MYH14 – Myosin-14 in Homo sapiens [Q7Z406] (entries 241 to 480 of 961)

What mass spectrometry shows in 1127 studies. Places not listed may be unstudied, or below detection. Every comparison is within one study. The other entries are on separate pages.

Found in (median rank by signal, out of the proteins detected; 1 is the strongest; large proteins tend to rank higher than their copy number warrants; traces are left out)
myotubes	#710 of 4800 (1 study)
skull	#670 of 4200 (2 studies, 340 to 1000)
iPSC-derived macrophages	#750 of 5300 (3 studies, 340 to 1400)
tonsil	#620 of 3600 (2 studies, 360 to 890)
trophoblast stem cells	#750 of 5200 (2 studies, 55 to 1500)
SH-SY5Y cells	#910 of 7500 (8 studies, middle half 580 to 2600)
bone marrow mesenchymal stromal cells	#730 of 4800 (2 studies, 650 to 810)
LNCaP cells	#820 of 6000 (7 studies, 290 to 2900)
iPSC-derived cardiac cells	#880 of 6800 (1 study)
JSQ-3 cells	#610 of 3300 (1 study)
memory T cells	#800 of 5500 (1 study)
MKN45 cells	#530 of 2400 (1 study)
breast	#700 of 4200 (4 studies, 240 to 3000)
uterine fluid	#530 of 2400 (1 study)
A549 cells (Homo sapiens with Simian adenovirus Y25 with Severe acute respiratory syndrome coronavirus 2)	#860 of 6400 (1 study)
786-O cells	#500 of 2200 (1 study)
breast lobules	#330 of 900 (1 study)
pelvis bone marrow	#810 of 5500 (1 study)
cervix	#230 of 460 (1 study)
bronchoalveolar lavage fluid	#580 of 2800 (2 studies, 570 to 580)
SK-MEL-28 cells	#1100 of 11000 (1 study)
SCC61 cells	#630 of 3300 (1 study)
skin organoid epidermis	#920 of 7100 (1 study)
SaOS-2 cells	#920 of 7000 (1 study)
SK-MEL-147 cells	#990 of 8000 (1 study)
RPTEC/TERT1 cells	#640 of 3300 (2 studies, 610 to 680)
epiretinal membrane	#380 of 1200 (1 study)
skeletal muscle fibers	#520 of 2200 (7 studies, 290 to 1200)
blood neutrophils	#730 of 4100 (5 studies, 120 to 2000)
SK-MEL-2 cells	#920 of 6600 (1 study)
myoblasts (Homo sapiens with Zika virus)	#660 of 3300 (1 study)
hippocampus	#740 of 4200 (3 studies, 350 to 870)
HUVEC-CS cells	#880 of 5900 (1 study)
femoral artery	#700 of 3600 (1 study)
liver	#810 of 4700 (20 studies, middle half 430 to 1000)
dermal lymphatic endothelial cells	#810 of 4600 (1 study)
SKOV3-IP1 cells	#940 of 6300 (1 study)
C-33 A cells	#440 of 1400 (1 study)
skin tumor	#970 of 6500 (1 study)
soleus muscle	#830 of 4700 (2 studies, 170 to 1500)
saliva (microbial community with Homo sapiens)	#450 of 1400 (1 study)
brain	#810 of 4500 (4 studies, 340 to 1200)
aortic endothelial cells	#960 of 6100 (2 studies, 930 to 980)
GAMG cells	#1000 of 7000 (2 studies, 780 to 1300)
peripheral blood leukemia cells	#920 of 5600 (3 studies, 840 to 940)
Huh7 xenograft tumor (Homo sapiens with Mus musculus)	#820 of 4400 (1 study)
glioblastoma tumor	#690 of 3100 (1 study)
interventricular septum	#920 of 5400 (1 study)
PL45 cells	#620 of 2500 (1 study)
OVCAR-3 cells	#1100 of 7300 (3 studies, 600 to 2600)
U2OS cells	#1000 of 6500 (14 studies, middle half 690 to 1400)
KYSE-270 cells	#1100 of 8300 (1 study)
cardiac organoids	#1000 of 6600 (1 study)
B cells	#880 of 4900 (2 studies, 760 to 1000)
skeletal muscle myotubes	#760 of 3600 (1 study)
mammary epithelial and breast cancer cell lines	#830 of 4300 (1 study)
Jurkat cells	#1000 of 6700 (10 studies, middle half 530 to 2300)
HFF-1 cells	#940 of 5400 (3 studies, 36 to 1200)
pancreatic β-like cell spheroids	#620 of 2400 (1 study)
myoblasts	#750 of 3400 (1 study)
PNT1A cells	#940 of 5300 (1 study)
lens	#380 of 880 (2 studies, 350 to 420)
temporal lobe	#800 of 3800 (1 study)
naive T cells	#960 of 5400 (1 study)
H441 cells	#1100 of 7600 (3 studies, 1000 to 1400)
DAOY cells	#1100 of 7000 (1 study)
alveolar type 2 epithelial cells	#670 of 2600 (1 study)
22Rv1 cells	#960 of 5200 (7 studies, 79 to 3400)
prostate tumor orthograft (Homo sapiens with Mus musculus)	#720 of 3000 (1 study)
intrahepatic cholangiocarcinoma cell lines	#690 of 2700 (1 study)
valve interstitial cells	#1200 of 7600 (1 study)
mesenchymal stem cells	#800 of 3300 (3 studies, 390 to 2800)
Hs 766T cells	#720 of 2700 (1 study)
olfactory bulb	#770 of 3000 (2 studies, 680 to 860)
lung tumor	#970 of 4700 (5 studies, 230 to 1100)
SK-OV-3 cells	#940 of 4400 (4 studies, 810 to 2700)
trophectoderm-like cells	#1300 of 8600 (1 study)
oral squamous cell carcinoma	#960 of 4600 (1 study)
myocardium	#760 of 2800 (1 study)
gingiva	#540 of 1400 (1 study)
WM239A cells	#1200 of 7200 (1 study)
Caki-2 cells	#820 of 3300 (1 study)
NCI-H1975 cells	#1100 of 5500 (2 studies, 890 to 1200)
MCF7-TR cells	#520 of 1300 (1 study)
Huh7 cells (Homo sapiens with Severe acute respiratory syndrome coronavirus 2)	#1100 of 5900 (2 studies, 650 to 1600)
vertebra bone marrow	#1100 of 5400 (1 study)
3D intestinal model	#480 of 1100 (1 study)
prostate	#740 of 2500 (4 studies, 160 to 860)
A431 cells	#1300 of 7900 (3 studies, 1100 to 4400)
astrocytes	#1000 of 4800 (2 studies, 560 to 1500)
HepAD38 cells	#980 of 4400 (1 study)
DLD-1 cells	#920 of 3800 (9 studies, middle half 770 to 1400)
left ventricle	#1100 of 5000 (5 studies, 290 to 1300)
Huh1 cells	#1100 of 5900 (2 studies, 290 to 2000)
HCT116 cells	#1100 of 5100 (34 studies, middle half 700 to 1400)
iPSC-derived astrocytes	#1200 of 6800 (3 studies, 170 to 3600)
HFF-1 cells (Homo sapiens with Human betaherpesvirus 5)	#1100 of 5100 (1 study)
fibroblastic foci	#670 of 2000 (2 studies, 580 to 770)
RT-112 cells	#770 of 2600 (2 studies, 140 to 1400)
embryo	#520 of 1200 (1 study)
meninges	#800 of 2800 (2 studies, 610 to 990)
A549 cells (Homo sapiens with Influenza B virus)	#1100 of 5300 (1 study)
stem cell-derived cerebral organoids	#1100 of 5600 (1 study)
pancreatic islets	#1000 of 4700 (3 studies, 180 to 1400)
nasal secretions	#570 of 1400 (1 study)
T47D cells	#1100 of 4800 (7 studies, 510 to 3300)
inner limiting membrane	#400 of 670 (1 study)
substantia nigra	#1100 of 5000 (2 studies, 950 to 1200)
pancreatic ductal adenocarcinoma cells	#590 of 1400 (1 study)
white matter	#800 of 2600 (5 studies, 650 to 1400)
451Lu cells	#990 of 4000 (1 study)
T24 cells	#860 of 3000 (3 studies, 74 to 1500)
NCI-H838 cells	#890 of 3100 (1 study)
cancer cell lines	#1300 of 6900 (2 studies, 510 to 2100)
cancer-associated fibroblasts	#1300 of 6700 (2 studies, 810 to 1800)
pancreas	#960 of 3600 (6 studies, 190 to 1300)
KGN cells	#990 of 3800 (2 studies, 790 to 1200)
heart	#950 of 3500 (4 studies, 240 to 1400)
HepaRG cells	#760 of 2200 (3 studies, 450 to 900)
CFPAC-1 cells	#750 of 2200 (2 studies, 680 to 820)
LNCaP AI cells	#1300 of 6700 (1 study)
medulla oblongata	#870 of 2900 (1 study)
lentoid bodies	#1500 of 8700 (1 study)
BLM cells	#1400 of 7700 (1 study)
gastric tumor stroma	#640 of 1500 (1 study)
colon submucosa/wall	#890 of 3000 (1 study)
brain microvascular endothelial cells	#1100 of 4900 (3 studies, 660 to 2900)
parietal cortex	#990 of 3700 (1 study)
skeletal muscle	#760 of 2100 (16 studies, middle half 590 to 940)
rectal cancer	#1000 of 4000 (1 study)
MDA-MB-231-LM2 cells	#1200 of 5600 (1 study)
occipital cortex	#1000 of 3800 (1 study)
meningioma	#770 of 2100 (1 study)
kidney tubular epithelial cells	#1600 of 9200 (1 study)
THP-1 macrophages (Homo sapiens with Vaccinia virus)	#1400 of 7200 (1 study)
type 1 skeletal muscle fibers	#720 of 1900 (1 study)
occipital artery	#1100 of 4200 (1 study)
visceral adipose tissue	#820 of 2400 (2 studies, 610 to 1000)
SUM159PT cells	#1200 of 5500 (3 studies, 1200 to 2500)
gastric tumor tissue	#650 of 1500 (1 study)
WPMY-1 cells	#940 of 3100 (1 study)
gingival crevicular fluid (Homo sapiens with microbial community)	#840 of 2500 (1 study)
Flp-In 293 cells	#1500 of 7700 (1 study)
sperm	#1100 of 4000 (7 studies, 160 to 2500)
AML cells	#1300 of 5400 (2 studies, 480 to 2000)
Huh7 cells	#1500 of 7300 (10 studies, middle half 1100 to 2000)
MCF10A cells	#1300 of 6000 (6 studies, 850 to 1700)
feces	#420 of 610 (1 study)
synovial fibroblasts	#1300 of 6000 (1 study)
monocyte-derived macrophages	#1200 of 4600 (6 studies, 930 to 3700)
kidney organoids	#1100 of 3800 (2 studies, 90 to 2100)
NCI-H292 cells	#1300 of 6000 (1 study)
temporal artery	#1100 of 4200 (1 study)
olfactory mucosa	#1000 of 3300 (1 study)
HFE cells	#720 of 1700 (1 study)
chronic lymphocytic leukemia cells	#970 of 3000 (1 study)
Purkinje cells	#1000 of 3400 (1 study)
differentiated neural progenitor cells	#1400 of 5900 (1 study)
LX-2 cells	#1500 of 7300 (2 studies, 970 to 2100)
exocrine pancreas	#1400 of 5800 (2 studies, 1200 to 1500)
amniotic fluid cells	#760 of 1800 (3 studies, 750 to 990)
adipose tissue mast cells	#980 of 3000 (1 study)
astrocytes (Homo sapiens with Severe acute respiratory syndrome coronavirus 2)	#1400 of 5600 (1 study)
bronchial epithelial cells	#1100 of 3700 (3 studies, 620 to 1500)
monocytes (Homo sapiens with Zika virus)	#970 of 2800 (1 study)
head and neck squamous cell carcinoma tumor	#1700 of 9200 (1 study)
kidney	#1100 of 3600 (6 studies, 700 to 2200)
MOLM-13 cells	#1600 of 7600 (2 studies, 270 to 2900)
SK-N-SH cells (Homo sapiens with West Nile virus)	#1000 of 3200 (1 study)
type 2 skeletal muscle fibers	#810 of 1900 (1 study)
temporal cortex	#1300 of 4800 (2 studies, 770 to 1800)
cerebral cortex	#1400 of 5500 (4 studies, 1200 to 2500)
maternal-fetal contact region	#650 of 1200 (1 study)
A549 cells	#1500 of 6300 (25 studies, middle half 1100 to 1900)
skin mast cells	#1000 of 2900 (1 study)
PANC-1 and stellate cell co-culture	#890 of 2200 (1 study)
U-87 MG cells	#1600 of 7400 (1 study)
ERα-CALUX cells	#1300 of 4700 (1 study)
HSB-2 cells	#1100 of 3300 (1 study)
bile	#860 of 2000 (2 studies, 520 to 1200)
premotor cortex	#1200 of 3700 (1 study)
left ventricle myocardium	#1000 of 2800 (1 study)
left atrium	#1400 of 5300 (1 study)
glomerulus	#830 of 1800 (3 studies, 520 to 1900)
A431/CCKBR cells	#1200 of 3500 (1 study)
A549 cells (Homo sapiens with Influenza A virus)	#1600 of 7100 (4 studies, 1000 to 1800)
SK-N-SH cells (Homo sapiens with Japanese encephalitis virus)	#1100 of 3200 (1 study)
lymph node	#880 of 2000 (1 study)
activated CD4+ T cells	#1200 of 3400 (1 study)
synovial membrane	#1700 of 7000 (1 study)
peripheral blood mononuclear cells	#1600 of 6300 (3 studies, 510 to 1800)
AML blasts	#1400 of 5000 (1 study)
A549-hACE2 cells (Homo sapiens with Severe acute respiratory syndrome coronavirus 2)	#1600 of 6700 (1 study)
primary hepatocytes	#1400 of 4900 (3 studies, 430 to 1700)
prostate tumor xenograft	#780 of 1500 (1 study)
CD34+ bone marrow cells	#1300 of 4100 (1 study)
breast cell lines	#980 of 2300 (1 study)
A549-hACE2 cells	#1700 of 6700 (1 study)
PC-3 and PC-3M cells	#1000 of 2600 (1 study)
HEK293T cells	#1500 of 5600 (36 studies, middle half 910 to 2000)
293T cells	#1800 of 7600 (1 study)
MelJuSo cells	#1500 of 5000 (2 studies, 860 to 2100)
cerebellum	#1300 of 3700 (5 studies, 930 to 1600)
293T cells (Homo sapiens with Severe acute respiratory syndrome coronavirus 2)	#1800 of 7600 (1 study)
iPSC-derived myoblasts	#1600 of 5700 (1 study)
iPSC-derived cardiomyocytes	#1700 of 6300 (4 studies, 780 to 3500)
HPNE cells	#1100 of 2600 (2 studies, 64 to 2100)
Burkitt lymphoma tumor	#1500 of 4900 (1 study)
MDA-MB-231 cells	#1500 of 4800 (20 studies, middle half 740 to 2400)
pancreatic stellate cells	#1100 of 2800 (2 studies, 480 to 1800)
dermis	#1100 of 2500 (2 studies, 900 to 1200)
MDA-MB-415 cells	#1400 of 4000 (1 study)
NCI-H2030 cells	#1600 of 5600 (2 studies, 1300 to 2000)
HBEC3-KT cells	#1500 of 4600 (1 study)
prostate cancer cells	#2000 of 8400 (2 studies, 1200 to 2700)
brainstem	#1400 of 4000 (1 study)
CD4+CCR6+ T cells	#1500 of 5000 (1 study)
NCI-H1650 cells	#1300 of 3300 (1 study)
dermal fibroblasts	#1300 of 3400 (3 studies, 760 to 3000)
bronchial epithelial cells (Homo sapiens with Severe acute respiratory syndrome-related coronavirus)	#1600 of 5400 (1 study)
NCI-H660 cells	#2100 of 9500 (1 study)
AC16 cells (Homo sapiens with Severe acute respiratory syndrome coronavirus 2)	#1400 of 4400 (1 study)
adrenal medulla	#1100 of 2400 (1 study)
MO3.13 cells	#900 of 1700 (3 studies, 690 to 2100)
ovary	#1300 of 3600 (2 studies, 240 to 2400)
SK-N-SH cells	#1300 of 3300 (1 study)
frontal cortex	#1300 of 3500 (4 studies, 970 to 1800)
HCC1937 cells	#1400 of 4100 (1 study)
iPSC-derived astrocytes (Homo sapiens with JC polyomavirus)	#2000 of 7600 (1 study)
SK-N-SH cells (Homo sapiens with Severe acute respiratory syndrome coronavirus 2)	#1500 of 4600 (1 study)
H292 cells	#920 of 1700 (1 study)
motor cortex	#1300 of 3000 (1 study)
HEK293A cells	#1500 of 4400 (1 study)
monocytes	#1200 of 3000 (3 studies, 1200 to 1700)
thymus	#1300 of 3100 (1 study)
A549 cells (Homo sapiens with Severe acute respiratory syndrome coronavirus 2)	#1500 of 4100 (4 studies, 370 to 1700)
SUP-T1 cells	#1300 of 3100 (1 study)
pancreatic cancer cells	#1800 of 6300 (1 study)
HSMM-C3 cells	#1500 of 4100 (1 study)
MIA PaCa-2 cells	#1600 of 4900 (7 studies, 980 to 3800)